Proteome of Toxoplasma gondii GT1 tachyzoites grown in human foreskin fibroblasts (rows 1–483 of 5320)

Toxoplasma gondii tachyzoites of the GT1 strain were grown for 24 hours inside untreated human foreskin fibroblasts, then released by needle passage and separated from host material on a 3 µm filter. Whole-parasite lysates were digested and measured by label-free data-independent acquisition. These parasites serve as the iron-replete control for an iron-deprivation experiment.

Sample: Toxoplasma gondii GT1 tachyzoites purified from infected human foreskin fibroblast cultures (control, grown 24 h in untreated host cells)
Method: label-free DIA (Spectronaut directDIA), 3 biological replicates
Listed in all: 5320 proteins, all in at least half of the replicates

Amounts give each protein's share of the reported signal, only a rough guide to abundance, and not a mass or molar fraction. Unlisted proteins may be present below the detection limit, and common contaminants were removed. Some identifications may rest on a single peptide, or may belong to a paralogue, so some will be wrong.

gene	name	abundance (ppm)
TGGT1_294800B	putative elongation factor 1-alpha (EF-1-ALPHA)	34000
TGGT1_233460	SAG-related sequence SRS29B	30000
TGGT1_209030	actin ACT1	20000
TGGT1_308090	rhoptry protein ROP5	18000
TGGT1_411760	actin	14000
TGGT1_311720	chaperonin protein BiP	13000
TGGT1_232350	lactate dehydrogenase LDH1	12000
TGGT1_273760	heat shock protein HSP70	12000
TGGT1_211680	protein disulfide isomerase	10000
TGGT1_236040	fructose-1,6-bisphosphate aldolase	9800
TGGT1_309590	rhoptry protein ROP1	9400
TGGT1_271050	SAG-related sequence SRS34A	8400
TGGT1_244560	putative heat shock protein 90	8400
TGGT1_205470	putative translation elongation factor 2 family protein	8100
TGGT1_288380	heat shock protein HSP90	7700
TGGT1_239260	histone H4	7000
TGGT1_289690	glyceraldehyde-3-phosphate dehydrogenase GAPDH1	6500
TGGT1_221620	putative beta-tubulin	5800
TGGT1_288360	tryptophanyl-tRNA synthetase (TrpRS2)	5800
TGGT1_268850	enolase 2	5700
TGGT1_214080	toxofilin	5500
TGGT1_288650	dense granule protein GRA12	5500
TGGT1_235470	myosin A	5400
TGGT1_263090	14-3-3 protein	5300
TGGT1_294800A	putative elongation factor 1-alpha (EF-1-ALPHA)	5200
TGGT1_226960	phosphofructokinase PFKII	5000
TGGT1_363030	rhoptry protein ROP8	4900
TGGT1_250770	putative eukaryotic initiation factor-4A	4900
TGGT1_270510	asparaginyl-tRNA synthetase (NOB+tRNA synthase)	4700
TGGT1_316400B	alpha tubulin TUBA1	4600
TGGT1_261250	histone H2A1	4600
TGGT1_231640	alveolin domain containing intermediate filament IMC1	4500
TGGT1_203310	dense granule protein GRA7	4500
TGGT1_261950	ATP synthase beta subunit ATP-B	3900
TGGT1_249900	putative adenine nucleotide translocator	3800
TGGT1_295110	rhoptry protein ROP7	3600
TGGT1_305160	histone H2Ba	3600
TGGT1_251780	heat shock protein	3500
TGGT1_269190	glyceraldehyde-3-phosphate dehydrogenase GAPDH2	3300
TGGT1_273090	cell division protein CDC48CY	3300
TGGT1_309120	ribosomal protein RPL4	3300
TGGT1_324600	heat shock protein	3200
TGGT1_231630	alveolin domain containing intermediate filament IMC4	3100
TGGT1_221210	cyclophilin	3100
TGGT1_256760	pyruvate kinase PyK1	3000
TGGT1_219540	cytosolic tRNA-Ala synthetase	3000
TGGT1_321500	RNA recognition motif-containing protein	3000
TGGT1_309210	putative peroxiredoxin 6	2900
TGGT1_318230	phosphoglycerate kinase PGKI	2900
TGGT1_261240	histone H3	2900
TGGT1_216670	FUSE-binding protein 2 / KH-type splicing regulatory protein	2800
TGGT1_291960	rhoptry kinase family protein ROP40 (incomplete catalytic triad)	2800
TGGT1_207840	ribosomal protein RPS17	2800
TGGT1_232710	ribosomal protein RPS3A	2800
TGGT1_227360	ribosomal protein RPL3	2800
TGGT1_247550	heat shock protein HSP60	2800
TGGT1_204400	putative ATPase synthase subunit alpha	2700
TGGT1_292130	ribosomal protein RPL13A	2700
TGGT1_219320	acid phosphatase GAP50	2500
TGGT1_290670	leucyl aminopeptidase LAP	2500
TGGT1_205250	rhoptry protein ROP18	2500
TGGT1_210690	ribosomal protein RPS6	2400
TGGT1_262670	ribosomal protein RPL18A	2400
TGGT1_207440	ribosomal protein RPS4	2400
TGGT1_263050	ribosomal protein RPL13	2400
TGGT1_201780	microneme protein MIC2	2400
TGGT1_204020	ribosomal protein RPL8	2400
TGGT1_248340	GTP-binding nuclear protein ran/tc4	2400
TGGT1_232250	catalase	2300
TGGT1_209950	putative thioredoxin	2300
TGGT1_270250	dense granule protein GRA1	2300
TGGT1_239100	ribosomal protein RPS7	2300
TGGT1_218410	ribosomal protein RPP0	2200
TGGT1_247510	fructose-bisphospatase II	2200
TGGT1_295350	putative nucleoside diphosphate kinase	2200
TGGT1_289750	ribosomal-ubiquitin protein RPL40	2100
TGGT1_320050	ribosomal protein RPL5	2100
TGGT1_262620	RNA recognition motif-containing protein	2100
TGGT1_232300	ribosomal protein RPS3	2100
TGGT1_225050	putative adenosylhomocysteinase	2100
TGGT1_266060	ribosomal protein RPSA	2100
TGGT1_216880	guanine nucleotide-binding protein	2100
TGGT1_277270		2000
TGGT1_312630	putative anonymous antigen-1	2000
TGGT1_226730	aconitate hydratase ACN/IRP	2000
TGGT1_225080	ribosomal protein RPS18	2000
TGGT1_217890	putative alkyl hydroperoxide reductase/ Thiol specific antioxidant/ Mal allergen	2000
TGGT1_248480	ribosomal protein RPS9	2000
TGGT1_226250	DEAD (Asp-Glu-Ala-Asp) box polypeptide DDX3X	2000
TGGT1_229480	putative calcium binding protein precursor	1900
TGGT1_231850	serine-threonine phosophatase 2C (PP2C)	1900
TGGT1_291890	microneme protein MIC1	1900
TGGT1_270380	ribosomal protein RPS13	1900
TGGT1_411590	nucleoside-triphosphatase	1900
TGGT1_245460	ribosomal protein RPS8	1900
TGGT1_224850	putative polyadenylate binding protein	1900
TGGT1_306060	rhoptry neck protein RON8	1900
TGGT1_263300	eukaryotic porin protein	1900
TGGT1_261570	ribosomal protein RPL7A	1900
TGGT1_216860	DEAD (Asp-Glu-Ala-Asp) box polypeptide DDX39	1800
TGGT1_314810	ribosomal protein RPL7	1800
TGGT1_230940	hypothetical protein	1800
TGGT1_263700	ribosomal protein RPS14	1800
TGGT1_305520	ribosomal protein RPS2	1800
TGGT1_243730	rhoptry protein ROP9	1700
TGGT1_311470	rhoptry neck protein RON5	1700
TGGT1_250710	microneme protein MIC10	1700
TGGT1_219310	DnaK family protein	1700
TGGT1_223920	rhoptry neck protein RON3	1700
TGGT1_230410	peroxiredoxin PRX3	1700
TGGT1_229670	ribosomal protein RPS23	1700
TGGT1_216000	alveolin domain containing intermediate filament IMC3	1700
TGGT1_313390	ribosomal protein RPL6	1700
TGGT1_229010	rhoptry neck protein RON4	1700
TGGT1_320600	cold-shock DNA-binding domain-containing protein	1700
TGGT1_249270	putative protein disulfide isomerase-related protein (provisional)	1700
TGGT1_251810	putative translation initiation factor eIF-5A	1600
TGGT1_249250	ribosomal protein RPL35A	1600
TGGT1_255260	apical membrane antigen AMA1	1600
TGGT1_247520	hypothetical protein	1600
TGGT1_205700	cyclophilin precursor	1600
TGGT1_215460	ribosomal protein RPS24	1600
TGGT1_226410	EF-1 guanine nucleotide exchange domain-containing protein	1600
TGGT1_293180	NADP-specific glutamate dehydrogenase	1500
TGGT1_249390	glutamate/leucine/phenylalanine/valine dehydrogenase family protein	1500
TGGT1_222220	alveolin domain containing intermediate filament IMC7	1500
TGGT1_220400	actin depolymerizing factor ADF	1500
TGGT1_286580	hypothetical protein	1500
TGGT1_290950	putative clathrin heavy chain	1500
TGGT1_232410	PDI family protein	1500
TGGT1_261740	hypothetical protein	1400
TGGT1_301440	calcium-dependent protein kinase CDPK1	1400
TGGT1_215470	ribosomal protein RPL10A	1400
TGGT1_226830	DnaK family protein	1400
TGGT1_219850	prolyl-tRNA synthetase (ProRS)	1400
TGGT1_263040	ribosomal protein RPS16	1400
TGGT1_318430	malate dehydrogenase MDH	1400
TGGT1_217460	glutaminyl-tRNA synthetase (GlnRS)	1400
TGGT1_234380	hypothetical protein	1400
TGGT1_300140	putative elongation factor 1-gamma	1400
TGGT1_227280	dense granule protein GRA3	1400
TGGT1_201680	putative eukaryotic initiation factor-3 subunit 10	1400
TGGT1_227620	dense granule protein GRA2	1300
TGGT1_256970	putative vacuolar ATP synthase subunit A	1300
TGGT1_315320	SAG-related sequence SRS52A	1300
TGGT1_410370	putative transmembrane protein	1300
TGGT1_209290	ribosomal protein RPS28	1300
TGGT1_253430	putative asparagine synthetase	1300
TGGT1_266960	beta-tubulin	1300
TGGT1_251690	putative seryl-tRNA synthetase, cytoplasmic	1300
TGGT1_311230	hypothetical protein	1300
TGGT1_240600	putative chaperonin cpn60	1300
TGGT1_278990	putative phosphate carrier	1300
TGGT1_294620	putative eukaryotic initiation factor-3, subunit 8	1300
TGGT1_316310	superoxide dismutase	1300
TGGT1_226970	ribosomal protein RPS11	1300
TGGT1_293690	profilin PRF	1300
TGGT1_259240	ribosomal protein RPS21	1300
TGGT1_300100	rhoptry neck protein RON2	1300
TGGT1_262690	ribosomal protein RPL27	1300
TGGT1_209910	histone H2Bv	1300
TGGT1_248700	alveolin domain containing intermediate filament IMC12	1200
TGGT1_287500	putative T complex chaperonin	1200
TGGT1_208030	microneme protein MIC4	1200
TGGT1_288720	ribosomal protein RPL10	1200
TGGT1_267400	ribosomal protein RPL32	1200
TGGT1_275650	hypothetical protein	1200
TGGT1_279390	putative proliferation-associated protein 2G4	1200
TGGT1_299050	ribosomal protein RPL17	1200
TGGT1_258580	rhoptry protein ROP17	1200
TGGT1_238050	nuclease and tudor domain-containing protein	1200
TGGT1_293870	putative thioredoxin	1200
TGGT1_273460	eukaryotic translation initiation factor 3 subunit 6 interacting protein	1200
TGGT1_297060	phosphoglycerate mutase PGMII	1100
TGGT1_236210	putative peptidase M16 family potein	1100
TGGT1_317720	putative eukaryotic translation initiation factor 3 subunit 7	1100
TGGT1_273520	PCI domain-containing protein	1100
TGGT1_204050	subtilisin SUB1	1100
TGGT1_238250	ribosomal protein RPL36	1100
TGGT1_290660	RNA recognition motif-containing protein	1100
TGGT1_313140	isocitrate dehydrogenase	1100
TGGT1_318440	helicase associated domain (ha2) protein	1100
TGGT1_310670	putative glycogen phosphorylase 1	1100
TGGT1_205440	CCT chaperonin gamma subunit	1100
TGGT1_310640	phosphorylase family protein	1100
TGGT1_292080	leucyl-tRNA synthetase	1100
TGGT1_264660	SAG-related sequence SRS44	1100
TGGT1_221470	hypothetical protein	1100
TGGT1_266640	putative Acetyl-coenzyme A synthetase 2	1000
TGGT1_310780	dense granule protein GRA4	1000
TGGT1_300260	threonyl-tRNA synthetase family protein	1000
TGGT1_269885A	rhoptry metalloprotease toxolysin TLN1	1000
TGGT1_236650	DEAD (Asp-Glu-Ala-Asp) box polypeptide 17	1000
TGGT1_257990	putative heat shock protein 101	1000
TGGT1_202680	putative peptidase M16, alpha subunit	1000
TGGT1_263180	myosin D	1000
TGGT1_242330	ribosomal protein RPS5	1000
TGGT1_272910	T-complex protein 1 delta subunit	1000
TGGT1_308020	SAG-related sequence SRS57	1000
TGGT1_229990	putative T-complex protein 1 subunit alpha	1000
TGGT1_220950	hypothetical protein	1000
TGGT1_257680	myosin light chain MLC1	990
TGGT1_235970	putative eukaryotic initiation factor-2 gamma	980
TGGT1_313380	hypothetical protein	970
TGGT1_207620	pyridine nucleotide-disulfide oxidoreductase domain-containing protein	960
TGGT1_231140	ribosomal protein RPS25	960
TGGT1_236540	RNA recognition motif-containing protein	950
TGGT1_320220	putative ubiquinol cytochrome c oxidoreductase	940
TGGT1_280600	putative histidyl-tRNA synthetase (HisRS)	940
TGGT1_223050	ribosomal protein RPS20	940
TGGT1_290290	ubiquitin-activating enzyme E1 family protein	930
TGGT1_243710	t-complex protein beta subunit	920
TGGT1_321680	hypothetical protein	910
TGGT1_228170	inner membrane complex protein IMC2A	910
TGGT1_256990	glycyl-tRNA synthetase	910
TGGT1_213350	ribosomal protein RPS15	900
TGGT1_308840	SAG-related sequence SRS51	900
TGGT1_232440	Brf1p family coiled coil protein	900
TGGT1_238010	ribosomal protein RPL23A	890
TGGT1_223940	GAP45 protein	880
TGGT1_275810	ribosomal protein RPS10	880
TGGT1_259550	dihydropteroate synthase	880
TGGT1_301270	Tyrosine kinase-like (TKL) protein	860
TGGT1_292920	putative heat shock protein 75	850
TGGT1_311240	putative DnaJ family chaperone	840
TGGT1_223390	putative activating signal cointegrator 1 complex subunit 3 family 1 ASCC3L1	840
TGGT1_269180	MIF4G domain-containing protein	840
TGGT1_263520	microtubule associated protein SPM1	830
TGGT1_268200	RNA recognition motif-containing protein	830
TGGT1_278870	myosin F	820
TGGT1_310080	AMP-binding enzyme domain-containing protein	820
TGGT1_230210	alveolin domain containing intermediate filament IMC10	820
TGGT1_240060	hypothetical protein	810
TGGT1_254720	dense granule protein GRA8	810
TGGT1_209600	hypothetical protein	810
TGGT1_309730	thioredoxin reductase	810
TGGT1_310490	ribosomal protein RPL27A	800
TGGT1_239820	D-3-phosphoglycerate dehydrogenase	800
TGGT1_227948	peptidase M16 inactive domain-containing protein	800
TGGT1_321620	dynamin-related protein DRPB	800
TGGT1_248390	ribosomal protein RPL26	800
TGGT1_284560	ribosomal protein RPL9	800
TGGT1_253290	valyl-tRNA synthetase	800
TGGT1_275690	putative ClpB	790
TGGT1_242070	cAMP-dependent protein kinase regulatory subunit	790
TGGT1_227810	rhoptry kinase family protein ROP11 (incomplete catalytic triad)	790
TGGT1_270240	MAG1 protein	780
TGGT1_313080	hypothetical protein	780
TGGT1_214940	MIC2-associated protein M2AP	780
TGGT1_232130	hypothetical protein	780
TGGT1_221380	alba 1	780
TGGT1_205340	ribosomal protein RPS12	770
TGGT1_288500	FAD Malate-dehydrogenase (MDH-FAD)	770
TGGT1_233480	SAG-related sequence SRS29C	770
TGGT1_305850	RNA recognition motif-containing protein	760
TGGT1_224350A	putative aminopeptidase N	760
TGGT1_294200	glucose-6-phosphate 1-dehydrogenase	760
TGGT1_248810	nuclear factor NF7	760
TGGT1_295125	rhoptry protein ROP4	760
TGGT1_205710	lysine-tRNA ligase	760
TGGT1_231970	pre-mRNA processing splicing factor PRP8	760
TGGT1_244110	nucleosome assembly protein (nap) protein	750
TGGT1_243800	putative long-chain fatty acid CoA ligase	750
TGGT1_289650	PEP-carboxykinase I	750
TGGT1_227600	ribosomal protein RPL34	740
TGGT1_290200	NAD/NADP octopine/nopaline dehydrogenase, alpha-helical domain-containing protein	740
TGGT1_309752	putative succinate-Coenzyme A ligase, beta subunit	740
TGGT1_231410	hypothetical protein	730
TGGT1_283850	peptidyl-prolyl cis-trans isomerase	730
TGGT1_310750	emp24/gp25L/p24 family protein	720
TGGT1_215980	hypothetical protein	720
TGGT1_289530	ribosomal protein RPL19	710
TGGT1_219800	putative vacuolar ATP synthase subunit b	700
TGGT1_215590	flavoprotein subunit of succinate dehydrogenase	700
TGGT1_235930	domain K- type RNA binding proteins family protein	700
TGGT1_239760	ribosomal protein RPL22	690
TGGT1_230420	sarco/endoplasmic reticulum Ca2+-ATPase	690
TGGT1_219750	putative cytochrome c	690
TGGT1_298610	GYF domain-containing protein	680
TGGT1_229180	HEAT repeat-containing protein	680
TGGT1_247350	thioredoxin domain-containing protein	680
TGGT1_206470	pyruvate dehydrogenase complex subunit PDH-E3II	680
TGGT1_229360	transaldolase	680
TGGT1_300200	histone H2AZ	680
TGGT1_230160	hypothetical protein	670
TGGT1_211030	hypothetical protein	670
TGGT1_234190	putative serine hydroxymethyltransferase 2	670
TGGT1_215220	hypothetical protein	670
TGGT1_249180	bifunctional dihydrofolate reductase-thymidylate synthase	670
TGGT1_288630	putative nucleosome assembly protein (NAP)	670
TGGT1_244200	putative 2-oxoglutarate dehydrogenase e1 component, mitochondrial precursor	670
TGGT1_291930	RNA recognition motif-containing protein	660
TGGT1_300000	ribosomal protein RPL18	660
TGGT1_312110	apicoplast-associated thioredoxin family protein Atrx1	660
TGGT1_286720	heat shock protein HSP28	660
TGGT1_311400	WD domain, G-beta repeat-containing protein	650
TGGT1_319560	microneme protein MIC3	650
TGGT1_299210	CTP synthase	650
TGGT1_311430	fibrillarin	650
TGGT1_313270	hypothetical protein	650
TGGT1_261580	histone H2AX	650
TGGT1_207640	isoleucyl-tRNA synthetase family protein	650
TGGT1_225930	triose-phosphate isomerase TPI-I	650
TGGT1_263320	hypothetical protein	650
TGGT1_276140	ADP ribosylation factor ARF1	640
TGGT1_263530	putative chaperonin	640
TGGT1_313010	DEAD (Asp-Glu-Ala-Asp) box polypeptide DDX6	640
TGGT1_313230	eukaryotic initiation factor-2, alpha subunit	640
TGGT1_224060	putative thioredoxin	640
TGGT1_290600	succinyl-CoA-synthetase alpha SCSA	640
TGGT1_203630	ribosomal protein RPL44	630
TGGT1_220270	alveolin domain containing intermediate filament IMC6	630
TGGT1_245680	ribosomal protein RPL21	630
TGGT1_289300	methionyl-tRNA synthetase	630
TGGT1_251500	putative eukaryotic initiation factor-3, subunit 3	620
TGGT1_294350	DEAD/DEAH box helicase domain-containing protein	620
TGGT1_278830	glucose-6-phosphate 1-dehydrogenase	620
TGGT1_270320	protein phosphatase 2C domain-containing protein	610
TGGT1_249850	GAP40 protein	610
TGGT1_267060	ribosomal protein RPL14	610
TGGT1_310150	AMP-binding enzyme domain-containing protein	610
TGGT1_318310	transketolase	600
TGGT1_278660	putative P-type ATPase4	600
TGGT1_243960	nuclear transport factor 2 (ntf2) domain-containing protein	600
TGGT1_315270	hypothetical protein	600
TGGT1_319920	2-oxo acid dehydrogenases acyltransferase (catalytic domain) domain-containing protein	590
TGGT1_288750	ubiquinol-cytochrome c reductase	590
TGGT1_269980	putative preprotein translocase Sec61	590
TGGT1_218780	putative phosphoserine aminotransferase	590
TGGT1_222860	putative eukaryotic translation initiation factor	590
TGGT1_251680	putative histamine-releasing factor	580
TGGT1_297070	hypothetical protein	580
TGGT1_233110	IMP dehydrogenasa	570
TGGT1_205558	NAC domain-containing protein	570
TGGT1_305340	corepressor complex CRC230	570
TGGT1_203990	rhoptry protein ROP12	570
TGGT1_294550	dynein heavy chain	570
TGGT1_231160	hypothetical protein	570
TGGT1_293360	hypothetical protein	560
TGGT1_268950	hypothetical protein	560
TGGT1_313410	proteasome 26S regulatory subunit	560
TGGT1_233140	putative deoxyuridine 5'-triphosphate nucleotidohydrolase	560
TGGT1_238040A	protein disulfide-isomerase domain-containing protein	560
TGGT1_262920	trypsin domain-containing protein	560
TGGT1_411430	rhoptry protein ROP5	550
TGGT1_306960	phenylalanine--tRNA ligase, beta subunit protein	550
TGGT1_217680	hypothetical protein	550
TGGT1_250810	ribosomal protein RPL35	550
TGGT1_308860	hypothetical protein	550
TGGT1_236950	hypothetical protein	550
TGGT1_320020	transporter, major facilitator family protein	540
TGGT1_280380	poly(ADP-ribose) glycohydrolase	540
TGGT1_204130	perforin-like protein PLP1	540
TGGT1_202370	putative T-complex protein 1, epsilon subunit (TCP-1-epsilon)	540
TGGT1_246540	cytochrome c1, heme protein	540
TGGT1_202530	aspartate-tRNA ligase	540
TGGT1_318410	putative TCP-1 chaperonin	540
TGGT1_264610	RNA recognition motif-containing protein	540
TGGT1_232340	protein phosphatase 2C domain-containing protein	540
TGGT1_240650	putative coatomer protein complex, subunit alpha	540
TGGT1_266070	ribosomal protein RPL31	530
TGGT1_258410	photosensitized INA-labeled protein PHIL1	530
TGGT1_221320	acetyl-CoA carboxylase ACC1	530
TGGT1_214290	DJ-1 family protein	530
TGGT1_265450	hexokinase	530
TGGT1_294898	tetratricopeptide repeat-containing protein	530
TGGT1_286120	prolyl endopeptidase	530
TGGT1_297500	T-complex protein 1 eta subunit	530
TGGT1_231480	putative GCN1	520
TGGT1_215260	carbamoylphosphate synthetase	520
TGGT1_205510	putative nucleolar protein 5	520
TGGT1_206610	pyruvate dehydrogenase complex subunit PDH-E2	520
TGGT1_212290	ribosomal protein RPS19	520
TGGT1_235540	putative eukaryotic initiation factor-2 beta	510
TGGT1_216650	S15 sporozoite-expressed protein	510
TGGT1_211290	rhoptry protein ROP15	510
TGGT1_226910	Amylo-alpha-1,6-glucosidase	510
TGGT1_243950	putative prohibitin	510
TGGT1_263870	glutamate-tRNA ligase	500
TGGT1_275440	dense granule protein GRA6	500
TGGT1_277500	putative 26S proteasome regulatory subunit 7	500
TGGT1_215430	hypothetical protein	500
TGGT1_233100	SPFH domain / Band 7 family protein	500
TGGT1_246130	serpin (serine proteinase inhibitor) superfamily protein	500
TGGT1_248880		500
TGGT1_235020	putative COPI protein	490
TGGT1_295710	HECT-domain (ubiquitin-transferase) domain-containing protein	490
TGGT1_260260	ribosomal protein RPP1	490
TGGT1_260440	nuclear factor NF3	490
TGGT1_228470	ribosomal protein RPL15	480
TGGT1_319850	splicing factor U2AF family SnRNP auxilary factor large subunit, RRM domain-containing protein	480
TGGT1_279420	hypothetical protein	480
TGGT1_216450	peptidase, T1 family protein	480
TGGT1_297745	hypothetical protein	480
TGGT1_289330	ubiquitin carboxyl-terminal hydrolase family 2 protein	480
TGGT1_309820	ribosomal protein RPL11	470
TGGT1_256770	putative eukaryotic translation initiation factor 4A, isoform 3	470
TGGT1_218820	alba 2	470
TGGT1_224900	putative adenylate kinase	470
TGGT1_247470	putative nucleolar protein	470
TGGT1_253750	PLU-1 family protein	460
TGGT1_249780	hypothetical protein	460
TGGT1_243570	ribosomal protein RPS26	460
TGGT1_283780	glucose-6-phosphate isomerase GPI	460
TGGT1_214350	putative GTP-binding protein	460
TGGT1_219550	dihydrolipoyllysine-residue succinyltransferase component of oxoglutarate dehydrogenase	460
TGGT1_236570	lysine decarboxylase family protein	450
TGGT1_318160	MSP (Major sperm protein) domain-containing protein	450
TGGT1_205380	fructose-bisphospatase I	450
TGGT1_286750	MA3 domain-containing protein	450
TGGT1_214320	facilitative glucose transporter GT1	450
TGGT1_315770	cytochrome p450 superfamily protein	450
TGGT1_286630	redoxin domain-containing protein	450
TGGT1_254940	MIF4G domain-containing protein	450
TGGT1_290160	putative sortilin	450
TGGT1_254440	ribosomal protein RPL12	450
TGGT1_268835	hypothetical protein	440
TGGT1_258870A	hypothetical protein	440
TGGT1_285980A	glucosephosphate-mutase GPM1	440
TGGT1_230450	bifunctional GMP synthase/glutamine amidotransferase protein	440
TGGT1_277080	microneme protein MIC5	440
TGGT1_255420	hypothetical protein	440
TGGT1_304710	putative eukaryotic peptide chain release factor	440
TGGT1_282055	protein phosphatase PP2C-hn	440
TGGT1_218520	microneme protein MIC6	440
TGGT1_223140	tRNA binding domain-containing protein	440
TGGT1_314970	root hair defective 3 gtp-binding protein (rhd3) protein	430
TGGT1_290890	putative carbonyl reductase 1	430
TGGT1_248740	hypothetical protein	430
TGGT1_217740	3-ketoacyl-(acyl-carrier-protein) reductase	430
TGGT1_310030	putative cyclase-associated protein	430
TGGT1_262050	rhoptry kinase family protein ROP39	430
TGGT1_304770	ubiquitin-conjugating enzyme subfamily protein	420
TGGT1_265250	RNA recognition motif-containing protein	420
TGGT1_226030	AGC kinase	420
TGGT1_273960	chaperonin GroS protein	420
TGGT1_312270	rhoptry protein ROP13	420
TGGT1_249530	putative exportin 1	420
TGGT1_234450	ribosomal protein RPS15A	420
TGGT1_217570	ribosomal protein RPS27	410
TGGT1_319350	SAG-related sequence SRS17B	410
TGGT1_253820	hypothetical protein	410
TGGT1_289680	Ras-related protein Rab11	410
TGGT1_228190	putative eukaryotic initiation factor-3, subunit 5	410
TGGT1_219700	putative DNA replication licensing factor MCM4	410
TGGT1_307810	hypothetical protein	410
TGGT1_239740	dense granule protein GRA14	410
TGGT1_223040	hypothetical protein	410
TGGT1_258950	lectin family protein	410
TGGT1_291180	hypothetical protein	400
TGGT1_242290	putative proteasome subunit alpha1	400
TGGT1_248160	hypothetical protein	400
TGGT1_254570	hypothetical protein	400
TGGT1_230960	putative splicing factor 3b, subunit 3	400
TGGT1_268890	citrate synthase I	400
TGGT1_259010	putative vacuolar ATP synthase subunit d	400
TGGT1_210840	arginyl-tRNA synthetase family protein	400
TGGT1_279380	hypothetical protein	400
TGGT1_257380	hypothetical protein	390
TGGT1_267080	putative 26S protease regulatory subunit 4	390
TGGT1_214490	peptidase M16 inactive domain-containing protein	390
TGGT1_260500	putative COPI associated protein	390
TGGT1_217820	PCI domain-containing protein	390
TGGT1_292220	PCI domain-containing protein	390
TGGT1_320570	putative elongation factor Tu	390
TGGT1_239490	dehydrogenase E1 component family protein	380
TGGT1_209150	non-proton pumping type-II NADH dehydrogenase I	380
TGGT1_221670	transcriptional elongation factor FACT140	380
TGGT1_278050	putative proteasome subunit alpha type 1	380
TGGT1_271970	glideosome-associated protein with multiple-membrane spans GAPM3	380
TGGT1_250820	hypothetical protein	370
TGGT1_306330	phospholipase	370
TGGT1_232600	phospholipase, patatin family protein	370
TGGT1_214790	glycoprotein	370
TGGT1_231600	HEAT repeat-containing protein	370
TGGT1_235160	hypothetical protein	370
TGGT1_268780	hypothetical protein	370
TGGT1_206590	calcium-dependent protein kinase CDPK2A	370
TGGT1_262380	putative elongation factor Tu	370
TGGT1_262730	rhoptry protein ROP16	360
TGGT1_260630	DnaJ family Sec63 protein	360
TGGT1_292020	GCC2 and GCC3 domain-containing protein	360
TGGT1_300310	26S proteasome regulatory subunit, S6a family AAA ATpase	360

Elongation factor 1-alpha, actin, the major surface antigen SRS29B (SAG1) and the rhoptry protein ROP5 are among the most abundant proteins. Chaperones such as BiP, HSP70 and HSP90, glycolytic enzymes including LDH1, aldolase and GAPDH1, and secretory-organelle proteins (rhoptry ROP1, ROP7, ROP8; dense granule GRA7, GRA12; toxofilin) also rank high, as expected for the fast-growing, invasive tachyzoite stage.